Title: APX2 – L-ascorbate peroxidase 2, cytosolic in Oryza sativa

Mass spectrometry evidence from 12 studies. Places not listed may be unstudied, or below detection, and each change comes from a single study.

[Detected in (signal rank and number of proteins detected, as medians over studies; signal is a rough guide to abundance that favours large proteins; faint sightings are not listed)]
  shoot (Oryza sativa with Rhizoctonia solani) | no. 130 of 4300 (1 study)
  leaf | no. 140 of 4500 (8 studies, middle half 88 to 450)
  seedling | no. 140 of 4200 (1 study)
  shoot | no. 150 of 4300 (1 study)
  anther | no. 110 of 1700 (1 study)
  leaf (Oryza sativa with Magnaporthe oryzae) | no. 130 of 2300 (1 study)
  cultured cells | no. 160 of 1900 (1 study)
  leaf (Oryza sativa with Schizotetranychus oryzae) | no. 83 of 510 (1 study)
  seed | no. 1600 of 6000 (1 study)

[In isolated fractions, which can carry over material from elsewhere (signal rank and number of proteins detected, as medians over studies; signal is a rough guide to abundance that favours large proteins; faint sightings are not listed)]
  shoot, extracellular vesicles (Oryza sativa with Rhizoctonia solani) | no. 600 of 3300 (1 study)
  shoot, extracellular vesicles | no. 790 of 3900 (1 study)

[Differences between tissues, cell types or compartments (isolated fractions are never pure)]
  seed vs leaf [Oryza sativa]: 10-fold lower (n=3)